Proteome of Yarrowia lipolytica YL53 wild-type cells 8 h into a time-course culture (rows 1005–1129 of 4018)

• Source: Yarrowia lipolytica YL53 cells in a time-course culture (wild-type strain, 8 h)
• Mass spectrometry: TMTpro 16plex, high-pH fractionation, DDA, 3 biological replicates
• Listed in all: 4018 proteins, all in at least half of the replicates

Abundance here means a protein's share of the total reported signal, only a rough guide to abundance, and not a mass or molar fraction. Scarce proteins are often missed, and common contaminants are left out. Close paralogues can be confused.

| Id | Protein name | Amount (%) |
| --- | --- | --- |
| YALI_CBS10739_D007760.1 | Note:Similar to nduf-6 Probable NADH dehydrogenase [ubiquinone] iron-sulfur protein 6, mitochondrial (Caenorhabditis elegans) | 0.028 |
| YALI_CBS10739_F007640.1 | Note:Similar to HMO1 High mobility group protein 1 (Saccharomyces cerevisiae (strain ATCC 204508 / S288c)) | 0.028 |
| YALI_CBS10739_D007460.1 | Note:Similar to alc-1 Allantoicase (Neurospora crassa (strain ATCC 24698 / 74-OR23-1A / CBS 708.71 / DSM 1257 / FGSC 987)) | 0.028 |
| YALI_CBS10739_D005830.1 | Note:Similar to GET4 Golgi to ER traffic protein 4 (Saccharomyces cerevisiae (strain ATCC 204508 / S288c)) | 0.028 |
| YALI_CBS10739_D006630.1 | Note:Protein of unknown function | 0.028 |
| YALI_CBS10739_F006900.1 | Note:Similar to CPS1 Carboxypeptidase S (Saccharomyces cerevisiae (strain ATCC 204508 / S288c)) | 0.028 |
| YALI_CBS10739_B001720.1 | Note:Similar to PHO88 SRP-independent targeting protein 3 (Saccharomyces cerevisiae (strain ATCC 204508 / S288c)) | 0.028 |
| YALI_CBS10739_C002730.1 | Note:Similar to MCM1 Transcription factor of morphogenesis MCM1 (Candida albicans (strain SC5314 / ATCC MYA-2876)) | 0.028 |
| YALI_CBS10739_E001160.1 | Note:Similar to OXP1 5-oxoprolinase (Saccharomyces cerevisiae (strain ATCC 204508 / S288c)) | 0.028 |
| YALI_CBS10739_D008460.1 | Note:Similar to RSC2 Chromatin structure-remodeling complex subunit RSC2 (Saccharomyces cerevisiae (strain ATCC 204508 / S288c)) | 0.028 |
| YALI_CBS10739_E002890.1 | Note:Similar to gad8 Serine/threonine-protein kinase gad8 (Schizosaccharomyces pombe (strain 972 / ATCC 24843)) | 0.028 |
| YALI_CBS10739_C011220.1 | Note:Similar to APE3 Aminopeptidase Y (Saccharomyces cerevisiae (strain ATCC 204508 / S288c)) | 0.028 |
| YALI_CBS10739_D002600.1 | Note:Similar to PRE7 Proteasome subunit beta type-6 (Saccharomyces cerevisiae (strain ATCC 204508 / S288c)) | 0.028 |
| YALI_CBS10739_F009330.1 | Note:Protein of unknown function | 0.028 |
| YALI_CBS10739_E009780.1 | Note:Protein of unknown function | 0.028 |
| YALI_CBS10739_F001400.1 | Note:Similar to CDC55 Protein phosphatase PP2A regulatory subunit B (Candida tropicalis) | 0.028 |
| YALI_CBS10739_A003020.1 | Note:Similar to TAP42 Type 2A phosphatase-associated protein 42 (Saccharomyces cerevisiae (strain ATCC 204508 / S288c)) | 0.027 |
| AAC3 | Note:Similar to MYCTH_2316753 ADP/ATP translocase (Thermothelomyces thermophilus (strain ATCC 42464 / BCRC 31852 / DSM 1799)) | 0.027 |
| YALI_CBS10739_C002180.1 | Note:Similar to ARX1 Probable metalloprotease ARX1 (Yarrowia lipolytica (strain CLIB 122 / E 150)) | 0.027 |
| YALI_CBS10739_B003460.1 | Note:Similar to RRB1 Ribosome assembly protein RRB1 (Saccharomyces cerevisiae (strain ATCC 204508 / S288c)) | 0.027 |
| YALI_CBS10739_F002170.1 | Note:Similar to RPO26 DNA-directed RNA polymerases I, II, and III subunit RPABC2 (Saccharomyces cerevisiae (strain ATCC 204508 / S288c)) | 0.027 |
| YALI_CBS10739_Mi000010.1 | Note:Similar to COX2 Cytochrome c oxidase subunit 2 (Yarrowia lipolytica (strain CLIB 122 / E 150)) | 0.027 |
| YALI_CBS10739_C004100.1 | Note:Similar to did2 Vacuolar protein-sorting-associated protein 46 (Schizosaccharomyces pombe (strain 972 / ATCC 24843)) | 0.027 |
| YALI_CBS10739_C011960.1 | Note:Similar to FAP7 Adenylate kinase isoenzyme 6 homolog FAP7 (Saccharomyces cerevisiae (strain ATCC 204508 / S288c)) | 0.027 |
| YALI_CBS10739_E000660.1 | Note:Protein of unknown function | 0.027 |
| YALI_CBS10739_C011590.1 | Note:Similar to CBG21705 Translation machinery-associated protein 7 homolog (Caenorhabditis briggsae) | 0.027 |
| YALI_CBS10739_E008740.1 | Note:Similar to CYB2 L-lactate dehydrogenase (cytochrome) (Wickerhamomyces anomalus) | 0.027 |
| YALI_CBS10739_F002150.1 | Note:Similar to bkdB 2-oxoisovalerate dehydrogenase subunit beta, mitochondrial (Dictyostelium discoideum) | 0.027 |
| nuim |  | 0.027 |
| YALI_CBS10739_C010770.1 | Note:Similar to ARC18 Actin-related protein 2/3 complex subunit 3 (Saccharomyces cerevisiae (strain ATCC 204508 / S288c)) | 0.027 |
| UBC12 | Note:Similar to UBC12 NEDD8-conjugating enzyme UBC12 (Yarrowia lipolytica (strain CLIB 122 / E 150)) | 0.027 |
| YALI_CBS10739_D009950.1 | Note:Similar to tif451 Eukaryotic translation initiation factor 4E-1 (Schizosaccharomyces pombe (strain 972 / ATCC 24843)) | 0.027 |
| YALI_CBS10739_F008050.1 | Note:Similar to Glycolipid transfer protein (Aureobasidium melanogenum) | 0.027 |
| SNU13 | Note:Similar to SNU13 13 kDa ribonucleoprotein-associated protein (Yarrowia lipolytica (strain CLIB 122 / E 150)) | 0.027 |
| YALI_CBS10739_B005830.1 | Note:Similar to PcEST Lovastatin esterase (Penicillium rubens (strain ATCC 28089 / DSM 1075 / NRRL 1951 / Wisconsin 54-1255)) | 0.027 |
| YALI_CBS10739_C008320.1 | Note:Similar to MET12 Methylenetetrahydrofolate reductase 1 (Saccharomyces cerevisiae (strain ATCC 204508 / S288c)) | 0.027 |
| YALI_CBS10739_D010990.1 | Note:Similar to pom152 Nucleoporin pom152 (Schizosaccharomyces pombe (strain 972 / ATCC 24843)) | 0.027 |
| YALI_CBS10739_D002400.1 | Note:Similar to GAS1 1,3-beta-glucanosyltransferase GAS1 (Saccharomyces cerevisiae (strain ATCC 204508 / S288c)) | 0.027 |
| YALI_CBS10739_B004000.1 | Note:Similar to GSH2 Glutathione synthetase GSH2 (Saccharomyces cerevisiae (strain ATCC 204508 / S288c)) | 0.027 |
| YALI_CBS10739_E004770.1 | Note:Protein of unknown function | 0.027 |
| YALI_CBS10739_F006470.1 | Note:Similar to ARP2 Actin-related protein 2 (Saccharomyces cerevisiae (strain ATCC 204508 / S288c)) | 0.027 |
| HHT1 | Note:Similar to HHT1 Histone H3 (Yarrowia lipolytica (strain CLIB 122 / E 150)) | 0.027 |
| YALI_CBS10739_D005180.1 | Note:Similar to CUL1 Cullin-1 (Homo sapiens) | 0.027 |
| YALI_CBS10739_D002260.1 | Note:Similar to vid27 Vacuolar import and degradation protein 27 (Schizosaccharomyces pombe (strain 972 / ATCC 24843)) | 0.027 |
| YALI_CBS10739_E011740.1 | Note:Similar to SPAC6B12.04c Uncharacterized aminotransferase C6B12.04c (Schizosaccharomyces pombe (strain 972 / ATCC 24843)) | 0.027 |
| YALI_CBS10739_E005360.1 | Note:Similar to pcs60 Oxalate--CoA ligase (Schizosaccharomyces pombe (strain 972 / ATCC 24843)) | 0.027 |
| YALI_CBS10739_D002780.1 | Note:Similar to tim13 Mitochondrial import inner membrane translocase subunit tim13 (Schizosaccharomyces pombe (strain 972 / ATCC 24843)) | 0.027 |
| YALI_CBS10739_F000820.1 | Note:Similar to SKT5 Chitin synthase regulator SKT5 (Saccharomyces cerevisiae (strain ATCC 204508 / S288c)) | 0.027 |
| YALI_CBS10739_F000100.1 | Note:Similar to SKI3 Superkiller protein 3 (Saccharomyces cerevisiae (strain ATCC 204508 / S288c)) | 0.027 |
| YALI_CBS10739_B000950.1 | Note:Protein of unknown function | 0.027 |
| YALI_CBS10739_B006090.1 | Note:Similar to PMT2 Dolichyl-phosphate-mannose--protein mannosyltransferase 2 (Candida albicans (strain SC5314 / ATCC MYA-2876)) | 0.027 |
| YALI_CBS10739_D010260.1 | Note:Similar to POB3 FACT complex subunit POB3 (Yarrowia lipolytica (strain CLIB 122 / E 150)) | 0.027 |
| YALI_CBS10739_E014200.1 | Note:Similar to JLP1 Alpha-ketoglutarate-dependent sulfonate dioxygenase (Saccharomyces cerevisiae (strain ATCC 204508 / S288c)) | 0.027 |
| SAR1 | Note:Similar to SAR1 Small COPII coat GTPase SAR1 (Yarrowia lipolytica (strain CLIB 122 / E 150)) | 0.026 |
| YALI_CBS10739_E015130.1 | Note:Similar to YKL069W Free methionine-R-sulfoxide reductase (Saccharomyces cerevisiae (strain ATCC 204508 / S288c)) | 0.026 |
| YALI_CBS10739_E013740.1 | Note:Similar to AP1B1 AP-1 complex subunit beta-1 (Homo sapiens) | 0.026 |
| TIM50 | Note:Similar to TIM50 Mitochondrial import inner membrane translocase subunit TIM50 (Yarrowia lipolytica (strain CLIB 122 / E 150)) | 0.026 |
| YALI_CBS10739_B002480.1 | Note:Similar to GAL1 Galactokinase (Kluyveromyces lactis (strain ATCC 8585 / CBS 2359 / DSM 70799 / NBRC 1267 / NRRL Y-1140 / WM37)) | 0.026 |
| FYV4 | Note:Similar to FYV4 Small ribosomal subunit protein mS41 (Yarrowia lipolytica (strain CLIB 122 / E 150)) | 0.026 |
| YALI_CBS10739_E003150.1 | Note:Similar to rpn9 Probable 26S proteasome regulatory subunit rpn9 (Schizosaccharomyces pombe (strain 972 / ATCC 24843)) | 0.026 |
| YALI_CBS10739_C006080.1 | Note:Similar to RIB3 3,4-dihydroxy-2-butanone 4-phosphate synthase (Candida albicans (strain SC5314 / ATCC MYA-2876)) | 0.026 |
| YALI_CBS10739_F009850.1 | Note:Similar to SFC1 Succinate/fumarate mitochondrial transporter (Saccharomyces cerevisiae (strain ATCC 204508 / S288c)) | 0.026 |
| YALI_CBS10739_C001200.1 | Note:Similar to SPS19 Peroxisomal 2,4-dienoyl-CoA reductase SPS19 [(3E)-enoyl-CoA-producing] (Saccharomyces cerevisiae (strain ATCC 204508 / S288c)) | 0.026 |
| YALI_CBS10739_A006510.1 | Note:Protein of unknown function | 0.026 |
| YALI_CBS10739_D003340.1 | Note:Similar to PLB3 Lysophospholipase 3 (Candida albicans) | 0.026 |
| SEC62 | Note:Similar to SEC62 Translocation protein SEC62 (Yarrowia lipolytica (strain CLIB 122 / E 150)) | 0.026 |
| YALI_CBS10739_C002550.1 | Note:Similar to ecdD Major facilitator-type transporter ecdD (Aspergillus rugulosus) | 0.026 |
| SEC65 | Note:Similar to SEC65 Signal recognition particle SEC65 subunit (Yarrowia lipolytica (strain CLIB 122 / E 150)) | 0.026 |
| YALI_CBS10739_E000770.1 | Note:Protein of unknown function | 0.026 |
| YALI_CBS10739_C005710.1 | Note:Similar to mrpl24 Large ribosomal subunit protein bL28m (Schizosaccharomyces pombe (strain 972 / ATCC 24843)) | 0.026 |
| YALI_CBS10739_E014180.1 | Note:Similar to URA4 Dihydroorotase (Saccharomyces cerevisiae (strain ATCC 204508 / S288c)) | 0.026 |
| YALI_CBS10739_B001950.1 | Note:Similar to BZZ1 Protein BZZ1 (Saccharomyces cerevisiae (strain ATCC 204508 / S288c)) | 0.026 |
| YALI_CBS10739_D003650.1 | Note:Similar to SFH5 Phosphatidylinositol transfer protein SFH5 (Yarrowia lipolytica (strain CLIB 122 / E 150)) | 0.026 |
| YALI_CBS10739_C010780.1 | Note:Similar to SPAC22E12.19 Uncharacterized protein C22E12.19 (Schizosaccharomyces pombe (strain 972 / ATCC 24843)) | 0.026 |
| YALI_CBS10739_E005900.1 | Note:Similar to YBT1 ATP-dependent bile acid permease (Saccharomyces cerevisiae (strain ATCC 204508 / S288c)) | 0.026 |
| YALI_CBS10739_D010900.1 | Note:Similar to ENT2 Epsin-2 (Saccharomyces cerevisiae (strain ATCC 204508 / S288c)) | 0.026 |
| YALI_CBS10739_E005140.1 | Note:Similar to MRP20 Large ribosomal subunit protein uL23m (Saccharomyces cerevisiae (strain ATCC 204508 / S288c)) | 0.025 |
| YALI_CBS10739_D010570.1 | Note:Similar to bob1 Probable prefoldin subunit 5 (Schizosaccharomyces pombe (strain 972 / ATCC 24843)) | 0.025 |
| SRP54 | Note:Similar to SRP54 Signal recognition particle subunit SRP54 (Yarrowia lipolytica (strain CLIB 122 / E 150)) | 0.025 |
| YALI_CBS10739_F003220.1 | Note:Similar to PRE10 Probable proteasome subunit alpha type-7 (Saccharomyces cerevisiae (strain ATCC 204508 / S288c)) | 0.025 |
| YALI_CBS10739_E011800.1 | Note:Similar to pho2 4-nitrophenylphosphatase (Schizosaccharomyces pombe (strain 972 / ATCC 24843)) | 0.025 |
| YALI_CBS10739_B004390.1 | Note:Similar to COY1 Protein CASP (Saccharomyces cerevisiae (strain ATCC 204508 / S288c)) | 0.025 |
| YALI_CBS10739_E002480.1 | Note:Similar to LYC1 Lysine acetyltransferase (Yarrowia lipolytica (strain CLIB 122 / E 150)) | 0.025 |
| YALI_CBS10739_F001720.1 | Note:Protein of unknown function | 0.025 |
| YALI_CBS10739_A002340.1 | Note:Similar to Ech1 Delta(3,5)-Delta(2,4)-dienoyl-CoA isomerase, mitochondrial (Mus musculus) | 0.025 |
| YALI_CBS10739_D009410.1 | Note:Protein of unknown function | 0.025 |
| YALI_CBS10739_F006390.1 | Note:Similar to SPAC20G4.05c Protein adenylyltransferase SelO, mitochondrial (Schizosaccharomyces pombe (strain 972 / ATCC 24843)) | 0.025 |
| YALI_CBS10739_E007810.1 | Note:Similar to SLC1 1-acyl-sn-glycerol-3-phosphate acyltransferase (Saccharomyces cerevisiae (strain ATCC 204508 / S288c)) | 0.025 |
| YALI_CBS10739_D004110.1 | Note:Similar to RPN5 26S proteasome regulatory subunit RPN5 (Saccharomyces cerevisiae (strain ATCC 204508 / S288c)) | 0.025 |
| HAS1 | Note:Similar to HAS1 ATP-dependent RNA helicase HAS1 (Yarrowia lipolytica (strain CLIB 122 / E 150)) | 0.025 |
| YALI_CBS10739_E002660.1 | Note:Similar to PMT4 Dolichyl-phosphate-mannose--protein mannosyltransferase 4 (Candida albicans (strain SC5314 / ATCC MYA-2876)) | 0.025 |
| YALI_CBS10739_A000240.1 | Note:Similar to psm3 Structural maintenance of chromosomes protein 3 (Schizosaccharomyces pombe (strain 972 / ATCC 24843)) | 0.025 |
| YALI_CBS10739_D001510.1 | Note:Similar to RPN10 26S proteasome regulatory subunit RPN10 (Saccharomyces cerevisiae (strain ATCC 204508 / S288c)) | 0.025 |
| YALI_CBS10739_E003380.1 | Note:Similar to CREA DNA-binding protein creA (Cochliobolus carbonum) | 0.025 |
| YALI_CBS10739_C007200.1 | Note:Similar to SPCC126.12 Protein NIF3 homolog (Schizosaccharomyces pombe (strain 972 / ATCC 24843)) | 0.025 |
| YALI_CBS10739_F001110.1 | Note:Similar to UBC1 Ubiquitin-conjugating enzyme E2 1 (Saccharomyces cerevisiae (strain ATCC 204508 / S288c)) | 0.025 |
| YALI_CBS10739_A000160.1 | Note:Protein of unknown function | 0.025 |
| YALI_CBS10739_A004150.1 | Note:Similar to MRPS35 Small ribosomal subunit protein mS45 (Saccharomyces cerevisiae (strain ATCC 204508 / S288c)) | 0.025 |
| YALI_CBS10739_D001990.1 | Note:Protein of unknown function | 0.025 |
| YALI_CBS10739_C009500.1 | Note:Protein of unknown function | 0.025 |
| YALI_CBS10739_A001110.1 | Note:Similar to arc2 Actin-related protein 2/3 complex subunit 2 (Schizosaccharomyces pombe (strain 972 / ATCC 24843)) | 0.025 |
| YALI_CBS10739_E011720.1 | Note:Protein of unknown function | 0.025 |
| YALI_CBS10739_E001920.1 | Note:Similar to SPBP8B7.18c Putative hydroxymethylpyrimidine/phosphomethylpyrimidine kinase 2 (Schizosaccharomyces pombe (strain 972 / ATCC 24843)) | 0.025 |
| YALI_CBS10739_E014640.1 | Note:Similar to SRP14 Signal recognition particle subunit SRP14 (Saccharomyces cerevisiae (strain ATCC 204508 / S288c)) | 0.025 |
| YALI_CBS10739_C003950.1 | Note:Similar to PYRAB12510 RutC family protein PYRAB12510 (Pyrococcus abyssi (strain GE5 / Orsay)) | 0.025 |
| YALI_CBS10739_C009430.1 | Note:Similar to RFC1 Replication factor C subunit 1 (Saccharomyces cerevisiae (strain ATCC 204508 / S288c)) | 0.025 |
| YALI_CBS10739_A001220.1 | Note:Similar to NOP4 Nucleolar protein 4 (Saccharomyces cerevisiae (strain ATCC 204508 / S288c)) | 0.025 |
| YALI_CBS10739_E000570.1 | Note:Similar to NMT1 Glycylpeptide N-tetradecanoyltransferase (Yarrowia lipolytica (strain CLIB 122 / E 150)) | 0.025 |
| YALI_CBS10739_C005560.5 | Note:Similar to Hbs1l HBS1-like protein (Mus musculus) | 0.025 |
| YALI_CBS10739_C007540.1 | Note:Similar to MNN9 Mannan polymerase complex subunit MNN9 (Candida albicans (strain SC5314 / ATCC MYA-2876)) | 0.025 |
| IWS1 | Note:Similar to IWS1 Transcription factor IWS1 (Yarrowia lipolytica (strain CLIB 122 / E 150)) | 0.025 |
| YALI_CBS10739_B000700.1 | Note:Similar to pip Proline iminopeptidase (Aeromonas sobria) | 0.025 |
| SEC22 | Note:Similar to SEC22 Protein transport protein SEC22 (Yarrowia lipolytica (strain CLIB 122 / E 150)) | 0.025 |
| YALI_CBS10739_E005180.1 | Note:Similar to CCL7 Probable CoA ligase CCL7 (Humulus lupulus) | 0.024 |
| YALI_CBS10739_B002620.1 | Note:Protein of unknown function | 0.024 |
| YALI_CBS10739_B005570.1 | Note:Protein of unknown function | 0.024 |
| YALI_CBS10739_E017500.1 | Note:Similar to FUR1 Uracil phosphoribosyltransferase (Saccharomyces cerevisiae (strain ATCC 204508 / S288c)) | 0.024 |
| YALI_CBS10739_E016080.1 | Note:Similar to ARP4 Actin-related protein 4 (Yarrowia lipolytica (strain CLIB 122 / E 150)) | 0.024 |
| YALI_CBS10739_B001010.1 | Note:Similar to AFG3 Mitochondrial inner membrane m-AAA protease component YTA10 (Saccharomyces cerevisiae (strain ATCC 204508 / S288c)) | 0.024 |
| YALI_CBS10739_E013510.1 | Note:Similar to GRX5 Monothiol glutaredoxin-5, mitochondrial (Lachancea kluyveri) | 0.024 |
| YALI_CBS10739_E001460.1 |  | 0.024 |
| YALI_CBS10739_E014220.1 | Note:Similar to RSM10 Small ribosomal subunit protein uS10m (Candida glabrata (strain ATCC 2001 / BCRC 20586 / JCM 3761 / NBRC 0622 / NRRL Y-65 / CBS 138)) | 0.024 |
| YALI_CBS10739_A002190.1 | Note:Similar to SLA1 Actin cytoskeleton-regulatory complex protein SLA1 (Yarrowia lipolytica (strain CLIB 122 / E 150)) | 0.024 |
| YALI_CBS10739_F007180.1 | Note:Similar to MIX17 Mitochondrial intermembrane space cysteine motif-containing protein MIX17 (Saccharomyces cerevisiae (strain ATCC 204508 / S288c)) | 0.024 |
| YALI_CBS10739_E004200.1 | Note:Similar to Rsl1d1 Ribosomal L1 domain-containing protein 1 (Mus musculus) | 0.024 |